# Late basophilic versus earlier human erythroblasts: proteome changes

Human CD34+ progenitor cells were differentiated into red cell precursors in culture and sorted by surface markers. Late basophilic erythroblasts, collected from both day-7 and day-14 cultures, are compared with proerythroblasts and early basophilic erythroblasts. This step sits early in terminal maturation, when cells begin to lose dependence on stem cell factor and its receptor c-Kit.

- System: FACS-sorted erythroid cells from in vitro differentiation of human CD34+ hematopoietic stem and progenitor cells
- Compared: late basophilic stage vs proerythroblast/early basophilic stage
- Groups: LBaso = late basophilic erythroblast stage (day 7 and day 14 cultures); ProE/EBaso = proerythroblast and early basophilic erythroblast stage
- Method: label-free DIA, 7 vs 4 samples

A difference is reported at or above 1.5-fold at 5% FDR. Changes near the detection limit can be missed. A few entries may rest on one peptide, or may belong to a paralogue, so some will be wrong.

Of 7098 proteins tested, 159 were higher and 58 lower in “LBaso” than in “ProE/EBaso”.

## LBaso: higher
- ANKRD12 (Ankyrin repeat domain-containing protein 12); 20x, 5/5 agree
- NABP2 (SOSS complex subunit B1); 9.4x, 2/2 agree
- SLC4A1 (Band 3 anion transport protein); 6.8x, 7/7 agree
- ARHGAP10 (Rho GTPase-activating protein 10); 5.3x, 7/7 agree
- CTSH (Pro-cathepsin H); 5x, 7/7 agree
- HBM (Hemoglobin subunit mu); 4.7x, 7/7 agree
- EHD3 (EH domain-containing protein 3); 3.9x, 7/7 agree
- MEAK7 (MTOR-associated protein MEAK7); 3.7x, 2/2 agree
- FNDC3A (Fibronectin type-III domain-containing protein 3A); 3.7x, 7/7 agree
- TRIM10 (Tripartite motif-containing protein 10); 3.6x, 7/7 agree
- GYPB (Glycophorin-B); 3.4x, 7/7 agree
- EPB42 (Protein 4.2); 3.4x, 7/7 agree
- CDC34 (Ubiquitin-conjugating enzyme E2 R1); 3.2x, 7/7 agree
- POLI (Isoform of Q9UNA4, DNA polymerase iota); 3.2x, 7/7 agree
- ANKH (Mineralization regulator ANKH); 3.1x, 6/6 agree
- RTEL1 (Regulator of telomere elongation helicase 1); 3.1x, 7/7 agree
- LANCL3 (LanC-like protein 3); 3x, 7/7 agree
- GAB2 (GRB2-associated-binding protein 2); 3x, 7/7 agree
- POLR3E (DNA-directed RNA polymerase III subunit RPC5); 2.9x, 7/7 agree
- LRRC45 (Leucine-rich repeat-containing protein 45); 2.9x, 6/6 agree
- EPC1 (Enhancer of polycomb homolog 1); 2.8x, 7/7 agree
- RHCE/RHD (Blood group Rh(CE) polypeptide); 2.7x, 7/7 agree
- HEMGN (Hemogen); 2.7x, 7/7 agree
- UACA (Uveal autoantigen with coiled-coil domains and ankyrin repeats); 2.7x, 7/7 agree
- STK39 (STE20/SPS1-related proline-alanine-rich protein kinase); 2.6x, 7/7 agree
- TASOR (Protein TASOR); 2.6x, 7/7 agree
- PAGE2B/PAGE2 (Putative G antigen family E member 3); 2.6x, 7/7 agree
- CCND3 (G1/S-specific cyclin-D3); 2.6x, 7/7 agree
- DSP (Desmoplakin); 2.5x, 7/7 agree
- PLXNC1 (Plexin-C1); 2.5x, 3/3 agree
- SLC6A9 (Sodium- and chloride-dependent glycine transporter 1); 2.5x, 7/7 agree
- ATP5MF-PTCD1 (ATP5MF-PTCD1 readthrough); 2.4x, 7/7 agree
- ABHD6 (Monoacylglycerol lipase ABHD6); 2.4x, 6/7 agree
- SNCA (Alpha-synuclein); 2.4x, 7/7 agree
- CCDC22 (Coiled-coil domain-containing protein 22); 2.4x, 7/7 agree
- UTRN (Utrophin); 2.3x, 6/6 agree
- GRIP2 (Glutamate receptor-interacting protein 2); 2.3x, 7/7 agree
- CPEB4 (Cytoplasmic polyadenylation element-binding protein 4); 2.3x, 7/7 agree
- BICRA (BRD4-interacting chromatin-remodeling complex-associated protein); 2.3x, 7/7 agree
- SLC25A37 (Mitoferrin-1); 2.2x, 7/7 agree
- TNS1 (Isoform of Q9HBL0, Tensin-1); 2.2x, 7/7 agree
- TTC7B (Tetratricopeptide repeat protein 7B); 2.2x, 4/4 agree
- H1-0 (Histone H1.0); 2.2x, 7/7 agree
- TNFRSF19 (Tumor necrosis factor receptor superfamily member 19); 2.2x, 7/7 agree
- SESN2 (Sestrin-2); 2.2x, 5/5 agree
- ISG20 (Interferon-stimulated gene 20 kDa protein); 2.1x, 7/7 agree
- MARCHF6 (E3 ubiquitin-protein ligase MARCHF6); 2.1x, 7/7 agree
- ALAS2 (5-aminolevulinate synthase, erythroid-specific, mitochondrial); 2.1x, 7/7 agree
- EFL1 (Elongation factor-like GTPase 1); 2.1x, 7/7 agree
- CDKN1B (Cyclin-dependent kinase inhibitor 1B); 2.1x, 7/7 agree
- DNAJB2 (DnaJ homolog subfamily B member 2); 2.1x, 7/7 agree
- EIF2AK1 (Eukaryotic translation initiation factor 2-alpha kinase 1); 2.1x, 7/7 agree
- NCEH1 (Neutral cholesterol ester hydrolase 1); 2.1x, 7/7 agree
- SNRNP35 (U11/U12 small nuclear ribonucleoprotein 35 kDa protein); 2x, 7/7 agree
- SELENBP1 (Methanethiol oxidase); 2x, 7/7 agree
- NUSAP1 (Nucleolar and spindle-associated protein 1); 2x, 7/7 agree
- BPGM (Bisphosphoglycerate mutase); 2x, 7/7 agree
- HMBS (Porphobilinogen deaminase); 2x, 7/7 agree
- ANXA3 (Annexin A3); 2x, 7/7 agree
- ACHE (Acetylcholinesterase); 2x, 7/7 agree
- FAM117A (Protein FAM117A); 2x, 7/7 agree
- NGRN (Neugrin); 1.9x, 7/7 agree
- OR10A4 (Olfactory receptor 10A4); 1.9x, 7/7 agree
- GYPA (Glycophorin-A); 1.9x, 7/7 agree
- ATP1B2 (Sodium/potassium-transporting ATPase subunit beta-2); 1.9x, 7/7 agree
- ASNS (Asparagine synthetase [glutamine-hydrolyzing]); 1.9x, 7/7 agree
- PRC1 (Protein regulator of cytokinesis 1); 1.9x, 7/7 agree
- MGST3 (Glutathione S-transferase 3, mitochondrial); 1.9x, 7/7 agree
- SYNE1 (Nesprin-1); 1.9x, 7/7 agree
- CA2 (Carbonic anhydrase 2); 1.9x, 7/7 agree
- SLC7A5 (Large neutral amino acids transporter small subunit 1); 1.8x, 7/7 agree
- TMOD1 (Tropomodulin-1); 1.8x, 7/7 agree
- CPA3 (Mast cell carboxypeptidase A); 1.8x, 7/7 agree
- Mgu (Uroporphyrinogen-III synthase); 1.8x, 7/7 agree
- KANK2 (KN motif and ankyrin repeat domain-containing protein 2); 1.8x, 7/7 agree
- KLF13 (Krueppel-like factor 13); 1.8x, 7/7 agree
- LGALS3 (Galectin-3); 1.8x, 7/7 agree
- ECT2 (Protein ECT2); 1.8x, 7/7 agree
- ANKRA2 (Ankyrin repeat family A protein 2); 1.8x, 7/7 agree
- ALAD (Delta-aminolevulinic acid dehydratase); 1.8x, 7/7 agree
- PSAT1 (Phosphoserine aminotransferase); 1.7x, 7/7 agree
- HGSNAT (Heparan-alpha-glucosaminide N-acetyltransferase); 1.7x, 4/4 agree
- RGCC (Regulator of cell cycle RGCC); 1.7x, 7/7 agree
- MBLAC1 (Metallo-beta-lactamase domain-containing protein 1); 1.7x, 6/6 agree
- TK1 (Thymidine kinase, cytosolic); 1.7x, 7/7 agree
- H1-3 (Histone H1.3); 1.7x, 7/7 agree
- PISD (Phosphatidylserine decarboxylase proenzyme, mitochondrial); 1.7x, 7/7 agree
- CEBPB (CCAAT/enhancer-binding protein beta); 1.7x, 7/7 agree
- ALDH3A2 (Aldehyde dehydrogenase family 3 member A2); 1.7x, 7/7 agree
- TMX4 (Thioredoxin-related transmembrane protein 4); 1.7x, 6/7 agree
- PUM1 (Pumilio homolog 1); 1.7x, 7/7 agree
- AHSP (Alpha-hemoglobin-stabilizing protein); 1.7x, 7/7 agree
- RRM2 (Ribonucleoside-diphosphate reductase subunit M2); 1.7x, 7/7 agree
- LRIG1 (Leucine-rich repeats and immunoglobulin-like domains protein 1); 1.7x, 7/7 agree
- ESCO2 (N-acetyltransferase ESCO2); 1.7x, 7/7 agree
- SPTB (Spectrin beta chain, erythrocytic); 1.7x, 7/7 agree
- SQOR (Sulfide:quinone oxidoreductase, mitochondrial); 1.7x, 7/7 agree
- NDRG4 (Isoform of Q9ULP0, Protein NDRG4); 1.7x, 7/7 agree
- TLCD4 (TLC domain-containing protein 4); 1.7x, 7/7 agree
- XK (Endoplasmic reticulum membrane adapter protein XK); 1.7x, 7/7 agree
- H1-2 (Histone H1.2); 1.6x, 7/7 agree
- SLC2A1 (Solute carrier family 2, facilitated glucose transporter member 1); 1.6x, 7/7 agree
- ATG2A (Autophagy-related protein 2 homolog A); 1.6x, 7/7 agree
- CLSPN (Claspin); 1.6x, 7/7 agree
- DMTN (Dematin); 1.6x, 7/7 agree
- UBAC1 (Ubiquitin-associated domain-containing protein 1); 1.6x, 7/7 agree
- PNPLA8 (Calcium-independent phospholipase A2-gamma); 1.6x, 7/7 agree
- ABCB10 (ATP-binding cassette sub-family B member 10, mitochondrial); 1.6x, 7/7 agree
- GYPC (Glycophorin-C); 1.6x, 7/7 agree
- STOM (Stomatin); 1.6x, 7/7 agree
- IQUB (IQ motif and ubiquitin-like domain-containing protein); 1.6x, 7/7 agree
- STIL (SCL-interrupting locus protein); 1.6x, 7/7 agree
- CRLF3 (Cytokine receptor-like factor 3); 1.6x, 7/7 agree
- H2AC4/H2AC11/H2AC7/… (Histone H2A type 1-B/E); 1.6x, 7/7 agree
- HSF1 (Heat shock factor protein 1); 1.6x, 7/7 agree
- SPO11 (Meiotic recombination protein SPO11); 1.6x, 7/7 agree
- OPTN (Optineurin); 1.6x, 7/7 agree
- DSC2 (Desmocollin-2); 1.6x, 7/7 agree
- AK1 (Adenylate kinase isoenzyme 1); 1.6x, 7/7 agree
- CCDC71L (Coiled-coil domain-containing protein 71L); 1.6x, 7/7 agree
- APOL3 (Apolipoprotein L3); 1.6x, 7/7 agree
- CENPT (Centromere protein T); 1.6x, 7/7 agree
- PDCL (Phosducin-like protein); 1.6x, 7/7 agree
- VCF1 (Protein VCF1); 1.6x, 7/7 agree
- TROAP (Tastin); 1.6x, 6/6 agree
- KIF11 (Kinesin-like protein KIF11); 1.6x, 7/7 agree
- RAB3IL1 (Guanine nucleotide exchange factor for Rab-3A); 1.6x, 7/7 agree
- INPP5B (Type II inositol 1,4,5-trisphosphate 5-phosphatase); 1.6x, 7/7 agree
- NATD1 (Protein NATD1); 1.6x, 7/7 agree
- PRDX2 (Peroxiredoxin-2); 1.6x, 7/7 agree
- MAP2K3 (Dual specificity mitogen-activated protein kinase kinase 3); 1.6x, 7/7 agree
- MUS81 (Structure-specific endonuclease subunit MUS81); 1.6x, 7/7 agree
- CDC23 (Cell division cycle protein 23 homolog); 1.6x, 7/7 agree
- RSBN1L (Lysine-specific demethylase RSBN1L); 1.6x, 7/7 agree
- SLC1A4 (Neutral amino acid transporter A); 1.6x, 7/7 agree
- MLYCD (Malonyl-CoA decarboxylase, mitochondrial); 1.6x, 7/7 agree
- YRDC (Threonylcarbamoyl-AMP synthase); 1.6x, 7/7 agree
- CDK17 (Cyclin-dependent kinase 17); 1.6x, 7/7 agree
- ERFE (Erythroferrone); 1.6x, 7/7 agree
- SMIM1 (Small integral membrane protein 1); 1.6x, 7/7 agree
- RICTOR (Rapamycin-insensitive companion of mTOR); 1.6x, 7/7 agree
- HECTD4 (Isoform of Q9Y4D8, Probable E3 ubiquitin-protein ligase HECTD4); 1.6x, 7/7 agree
- LIG4 (DNA ligase 4); 1.5x, 7/7 agree
- TAP2 (Isoform of Q03519, Antigen peptide transporter 2); 1.5x, 7/7 agree
- SLC3A2 (Amino acid transporter heavy chain SLC3A2); 1.5x, 7/7 agree
- LYSMD2 (LysM and putative peptidoglycan-binding domain-containing protein 2); 1.5x, 7/7 agree
- DYRK1B (Dual specificity tyrosine-phosphorylation-regulated kinase 1B); 1.5x, 7/7 agree
- GUCD1 (Protein GUCD1); 1.5x, 7/7 agree
- SPTA1 (Spectrin alpha chain, erythrocytic 1); 1.5x, 7/7 agree
- NAPB (Beta-soluble NSF attachment protein); 1.5x, 7/7 agree
- PTTG1 (Securin); 1.5x, 6/7 agree
- ERMAP (Erythroid membrane-associated protein); 1.5x, 7/7 agree
- HCFC2 (Host cell factor 2); 1.5x, 7/7 agree
- GPCPD1 (Glycerophosphocholine phosphodiesterase GPCPD1); 1.5x, 7/7 agree
- TMEM63B (Mechanosensitive cation channel TMEM63B); 1.5x, 7/7 agree
- RAB6B (Ras-related protein Rab-6B); 1.5x, 7/7 agree
- RNF13 (E3 ubiquitin-protein ligase RNF13); 1.5x, 7/7 agree
- RBM38 (RNA-binding protein 38); 1.5x, 7/7 agree
- RIPOR3 (RIPOR family member 3); 1.5x, 7/7 agree

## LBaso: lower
- LYSMD3 (LysM and putative peptidoglycan-binding domain-containing protein 3); 11x, 6/6 agree
- SPIN1 (Spindlin-1); 7x, 7/7 agree
- AREL1 (Apoptosis-resistant E3 ubiquitin protein ligase 1); 3.8x, 7/7 agree
- ZNHIT3 (Zinc finger HIT domain-containing protein 3); 2.8x, 7/7 agree
- FADS3 (Fatty acid desaturase 3); 2.5x, 7/7 agree
- RNF130 (E3 ubiquitin-protein ligase RNF130); 2.3x, 7/7 agree
- MFNG (Beta-1,3-N-acetylglucosaminyltransferase manic fringe); 2.1x, 4/4 agree
- LDHD (Probable D-lactate dehydrogenase, mitochondrial); 2x, 7/7 agree
- TFAP4 (Transcription factor AP-4); 2x, 6/6 agree
- TTC17 (Tetratricopeptide repeat protein 17); 2x, 6/7 agree
- KIT (Mast/stem cell growth factor receptor Kit); 1.9x, 7/7 agree
- TGFB1 (Transforming growth factor beta-1 proprotein); 1.9x, 7/7 agree
- GALC (Galactocerebrosidase); 1.9x, 7/7 agree
- S100A10 (Protein S100-A10); 1.9x, 7/7 agree
- ZBED4 (Zinc finger BED domain-containing protein 4); 1.9x, 5/5 agree
- CAVIN1 (Caveolae-associated protein 1); 1.8x, 7/7 agree
- SCD (Stearoyl-CoA desaturase); 1.8x, 6/6 agree
- ERAL1 (GTPase Era, mitochondrial); 1.8x, 7/7 agree
- GNA15 (Guanine nucleotide-binding protein subunit alpha-15); 1.8x, 7/7 agree
- ICAM2 (Intercellular adhesion molecule 2); 1.8x, 7/7 agree
- HK2 (Hexokinase-2); 1.8x, 7/7 agree
- UNG (Uracil-DNA glycosylase); 1.7x, 7/7 agree
- TIMP1 (Metalloproteinase inhibitor 1); 1.7x, 6/6 agree
- LCP2 (Lymphocyte cytosolic protein 2); 1.7x, 7/7 agree
- NMRAL1 (NmrA-like family domain-containing protein 1); 1.7x, 7/7 agree
- ELMO1 (Engulfment and cell motility protein 1); 1.7x, 7/7 agree
- PRR12 (Proline-rich protein 12); 1.7x, 5/5 agree
- TBC1D4 (TBC1 domain family member 4); 1.7x, 7/7 agree
- VGLL4 (Transcription cofactor vestigial-like protein 4); 1.7x, 7/7 agree
- SLC26A2 (Sulfate transporter); 1.7x, 7/7 agree
- GSTM3 (Glutathione S-transferase Mu 3); 1.7x, 7/7 agree
- ICAM3 (Intercellular adhesion molecule 3); 1.7x, 7/7 agree
- STON2 (Stonin-2); 1.7x, 7/7 agree
- ZNF385A (Zinc finger protein 385A); 1.6x, 7/7 agree
- IL2RG (Cytokine receptor common subunit gamma); 1.6x, 5/6 agree
- LY75 (Lymphocyte antigen 75); 1.6x, 3/3 agree
- ENDOG (Endonuclease G, mitochondrial); 1.6x, 7/7 agree
- HMOX2 (Heme oxygenase 2); 1.6x, 7/7 agree
- LRP5 (Low-density lipoprotein receptor-related protein 5); 1.6x, 5/5 agree
- B3GALT6 (Beta-1,3-galactosyltransferase 6); 1.6x, 7/7 agree
- ANXA2 (Annexin A2); 1.6x, 7/7 agree
- PDYN (Proenkephalin-B); 1.6x, 7/7 agree
- ARHGAP15 (Rho GTPase-activating protein 15); 1.6x, 7/7 agree
- EMP3 (Epithelial membrane protein 3); 1.6x, 7/7 agree
- UBE2E1 (Ubiquitin-conjugating enzyme E2 E1); 1.6x, 7/7 agree
- RNASET2 (Ribonuclease T2); 1.6x, 7/7 agree
- ANKRD27 (Ankyrin repeat domain-containing protein 27); 1.6x, 7/7 agree
- FABP5 (Fatty acid-binding protein 5); 1.6x, 7/7 agree
- LYN (Tyrosine-protein kinase Lyn); 1.6x, 7/7 agree
- STING1 (Stimulator of interferon genes protein); 1.6x, 7/7 agree
- LDHA (L-lactate dehydrogenase A chain); 1.6x, 7/7 agree
- S100A11 (Protein S100-A11); 1.5x, 7/7 agree
- DNAJC15 (DnaJ homolog subfamily C member 15); 1.5x, 7/7 agree
- SERPINB8 (Serpin B8); 1.5x, 7/7 agree
- FLNB (Filamin-B); 1.5x, 7/7 agree
- SEPTIN9 (Septin-9); 1.5x, 7/7 agree
- NOA1 (Nitric oxide-associated protein 1); 1.5x, 7/7 agree
- CD37 (Leukocyte antigen CD37); 1.5x, 7/7 agree

Erythroid membrane and blood-group proteins rise, including Band 3, protein 4.2, glycophorin B and the Rh polypeptide, along with hemoglobin subunit mu and hemogen. Among the decreases is the stem cell factor receptor KIT, consistent with waning c-Kit signalling as maturation proceeds.